# Tomm40l (Mitochondrial import receptor subunit TOM40B), Mus musculus

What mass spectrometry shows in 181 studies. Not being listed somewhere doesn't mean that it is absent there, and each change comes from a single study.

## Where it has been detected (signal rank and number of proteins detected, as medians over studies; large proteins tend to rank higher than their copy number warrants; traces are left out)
- kidney tubules  rank 1400 of 6100 (2 studies, 1000 to 1700)
- bone marrow inflammatory monocytes  rank 1900 of 6700 (1 study)
- cortex  rank 1900 of 6700 (1 study)
- adipose tissue  rank 2100 of 6500 (1 study)
- gastrocnemius muscle  rank 1500 of 3400 (3 studies, 1200 to 3500)
- skeletal muscle fibers  rank 1200 of 1800 (1 study)
- left ventricle  rank 2100 of 4800 (3 studies, 1400 to 2200)
- dentate gyrus  rank 2100 of 4700 (1 study)
- cardiomyocytes  rank 1900 of 3900 (2 studies, 1100 to 2700)
- right ventricle  rank 2200 of 4900 (3 studies, 2000 to 2900)
- heart  rank 2100 of 4700 (16 studies, middle half 2000 to 2500)
- heart left ventricle  rank 2200 of 5000 (3 studies, 1300 to 2800)
- hypothalamus  rank 2700 of 6700 (4 studies, 2600 to 3400)
- hippocampus  rank 2400 of 5000 (26 studies, middle half 2000 to 2700)
- cerebral cortex  rank 2600 of 5600 (10 studies, middle half 2200 to 3300)
- right atrium  rank 2600 of 5500 (2 studies, 1800 to 3400)
- cerebellum  rank 2900 of 6700 (4 studies, 690 to 4400)
- striatum  rank 2800 of 6500 (5 studies, 2400 to 4400)
- left atrium  rank 2600 of 5300 (2 studies, 1700 to 3400)
- corpus callosum  rank 2500 of 5100 (2 studies, 2000 to 3100)
- brown adipose tissue  rank 2500 of 4700 (7 studies, 990 to 3300)
- primary neurons  rank 3500 of 9200 (1 study)
- spinal cord stem cell cultures  rank 2600 of 4900 (1 study)
- cultured microglia  rank 3100 of 7000 (1 study)
- glomerulus  rank 2400 of 4100 (2 studies, 1900 to 2800)
- brain  rank 3000 of 6000 (25 studies, middle half 2300 to 3800)
- stomach  rank 3300 of 7100 (1 study)
- ventral tegmental area  rank 2200 of 3200 (1 study)
- BV-2 cells  rank 3600 of 8100 (1 study)
- pancreatic islets  rank 3700 of 8500 (2 studies, 3200 to 4200)
- thoracic aorta  rank 3700 of 7900 (1 study)
- liver-recruited macrophages  rank 2800 of 4600 (1 study)
- retina  rank 3100 of 5300 (4 studies, 2800 to 4100)
- quadriceps muscle  rank 2900 of 4700 (2 studies, 2200 to 3600)
- gastric epithelial cells  rank 2900 of 4400 (1 study)
- glomeruli  rank 4300 of 9700 (1 study)
- hippocampal neurons  rank 3800 of 7300 (2 studies, 3500 to 4100)
- neural retina  rank 3200 of 5300 (1 study)
- hepatoma cells  rank 4100 of 8600 (1 study)
- astrocytes  rank 3700 of 6800 (2 studies, 3300 to 4100)
- cortical neurons  rank 3800 of 6900 (3 studies, 2700 to 4000)
- marginal zone B cells  rank 3200 of 4900 (1 study)
- splenic marginal zone B cells  rank 3200 of 4900 (1 study)
- prefrontal cortex  rank 3500 of 5600 (4 studies, 2100 to 4400)
- dorsal root ganglion  rank 4200 of 7900 (3 studies, 3700 to 5500)
- kidney  rank 3900 of 6700 (7 studies, 1500 to 4900)
- lung  rank 4700 of 9100 (3 studies, 4300 to 6400)
- brain endothelial cells  rank 4000 of 6400 (2 studies, 3500 to 4400)
- thalamus  rank 4700 of 8800 (1 study)
- hepatocytes  rank 4300 of 7100 (2 studies, 4200 to 4300)
- microglia  rank 4200 of 7000 (3 studies, 4000 to 6500)
- large intestine  rank 4500 of 7300 (1 study)
- CD8+ T cells  rank 4400 of 6800 (2 studies, 4400 to 4500)
- small intestine  rank 4500 of 6900 (1 study)
- peritoneal macrophages  rank 4500 of 6800 (1 study)
- forebrain  rank 4700 of 7600 (1 study)
- liver  rank 4900 of 7900 (8 studies, middle half 3800 to 5000)
- colon  rank 5100 of 8800 (1 study)
- MIN6 cells  rank 5000 of 8300 (1 study)
- splenic red pulp macrophages  rank 4500 of 6400 (1 study)
- pancreas  rank 5000 of 7900 (1 study)
- IMG microglial cells  rank 4900 of 7700 (2 studies, 4600 to 5200)
- intestine  rank 5100 of 8000 (1 study)
- sciatic nerve  rank 4800 of 7100 (2 studies, 4700 to 4900)
- visceral adipose tissue  rank 5400 of 8700 (1 study)
- subcutaneous adipose tissue  rank 5400 of 8700 (1 study)
- colon epithelial cells  rank 5100 of 7700 (1 study)
- kidney glomerulus  rank 5700 of 8800 (1 study)
- ovary  rank 5500 of 7900 (1 study)

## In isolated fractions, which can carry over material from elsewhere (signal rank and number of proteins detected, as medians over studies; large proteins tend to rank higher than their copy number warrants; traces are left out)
- heart, mitochondria  rank 530 of 3000 (1 study)
- brain, mitochondria  rank 480 of 1900 (1 study)
- hippocampus, synaptosomes  rank 1300 of 5600 (2 studies, 790 to 1700)
- brain microvessels, microvascular fragments  rank 1800 of 9100 (1 study)
- cerebral cortex, synaptosomes  rank 1900 of 8100 (1 study)
- striatum, synaptosomes  rank 2100 of 7800 (1 study)

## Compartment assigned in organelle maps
- mitochondrion  liver, E14TG2a cells

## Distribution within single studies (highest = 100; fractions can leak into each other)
- brain 100, kidney 46, liver 29
- brain 100, kidney 48, liver 31
- brain 100, heart 68, stomach 44, small intestine 32, down to gonadal adipose tissue 22
- dorsal spinal cord 100, dorsal root ganglion 47, sciatic nerve 15
- fractions of 4T1 cells: motile vesicles 100, blebbisomes 70, 2800 g pellet 68, large extracellular vesicles 16

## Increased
- Myc knockout vs control — splenic follicular B cells from mice, sorted and activated in culture with anti-IgM and IL-4 for 24 h — 2.3-fold (n=3)
- 4 weeks vs 1 week of age — brain of C57BL/6J mice — 2.3-fold (n=9)
- 4 weeks vs 1 week of age — kidney of C57BL/6J mice — 2.6-fold (n=10)
- liver-specific Lonp1 knockout vs wild type — liver of mice — 2.1-fold (n=3)
- 4 weeks vs 1 week of age — spleen of C57BL/6J mice — 2.4-fold (n=10)
- cold (5 °C) vs thermoneutral (30 °C), 3 weeks — subcutaneous white adipose tissue of male C57BL/6J mice — 1.7-fold (n=5)

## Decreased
- LPS + IL-4 stimulation vs naive — primary B cells from mouse lymph nodes, activated in culture — 2.3-fold (n=3)
- activated vs naive — primary B cells from mouse lymph nodes — 2.9-fold (n=3)
- LPS and IL-4 (24 h) vs naive — CD19+ B cells sorted from lymph nodes of adult C57BL/6 mice — 1.8-fold (n=3)
- anti-CD40 + IL-4 (40 h) vs naive — B cells purified from lymph nodes of adult C57BL/6 mice — 2.9-fold (n=3)
- anti-IgM (40 h) vs naive — B cells purified from lymph nodes of adult C57BL/6 mice — 2.1-fold (n=3)
- anti-IgM + anti-CD40 (40 h) vs naive — B cells purified from lymph nodes of adult C57BL/6 mice — 4-fold (n=3)
- anti-IgM + anti-CD40 + IL-4 (40 h) vs naive — B cells purified from lymph nodes of adult C57BL/6 mice — 5.2-fold (n=3)
- anti-IgM + IL-4 (40 h) vs naive — B cells purified from lymph nodes of adult C57BL/6 mice — 5.2-fold (n=3)
- CD3/CD28 stimulation for 48 h vs not stimulated, Foxk1 knockout — CD8+ T cells from wild-type mice — 1.6-fold (n=4)
- wild-type C. rodentium-attached cells (6 dpi) vs uninfected — EpCAM+ colonic epithelial cells sorted from distal colon of C57BL/6 mice — 1.8-fold (n=3)
- CRM12 C. rodentium-attached cells (6 dpi) vs uninfected — EpCAM+ colonic epithelial cells sorted from distal colon of C57BL/6 mice — 1.5-fold (n=3)
- heterozygous Chchd10 mutant knock-in vs wild type — heart tissue of mice — 2-fold (n=4)
- Rbm20 P635L knock-in vs wild type — NP-40 soluble fraction of left ventricles of 14-17 week old mice — 1.5-fold (n=6)
- Rbm20 R636Q knock-in vs wild type — NP-40 soluble fraction of left ventricles of 14-17 week old mice — 1.4-fold (n=6)
- Pkp2 conditional knockout vs control — right ventricle of mice — 1.6-fold (n=5)
- chronic hypoxia vs standard chow diet (normoxia) — right ventricle of adult mice — 1.5-fold (n=4)

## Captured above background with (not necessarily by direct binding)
- astrocyte TurboID endfoot pull-down vs tdTomato control pull-down, both PBS-injected — streptavidin pull-downs of biotinylated proteins from isolated cortical blood vessels of adult mice with astrocyte-specific AAV expression — quantified only in TurboID PBS (n=3)
- astrocyte TurboID endfoot pull-down vs tdTomato control pull-down, both LPS-injected — streptavidin pull-downs of biotinylated proteins from isolated cortical blood vessels of adult mice with astrocyte-specific AAV expression — quantified only in TurboID LPS (n=3)

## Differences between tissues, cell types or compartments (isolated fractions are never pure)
- MoVes vs large EVs — extracellular vesicles from mouse 4T1 breast cancer cells — 5.3-fold higher (n=3)
- dorsal spinal cord vs dorsal root ganglia — Mus musculus — 2.1-fold higher (n=6)
- kidney vs brain — Mus musculus — 2.2-fold lower (n=2)
- kidney vs brain — Mus musculus — 2.1-fold lower (n=2)
- liver vs brain — Mus musculus — 3.5-fold lower (n=2)
- liver vs brain — Mus musculus — 3.2-fold lower (n=2)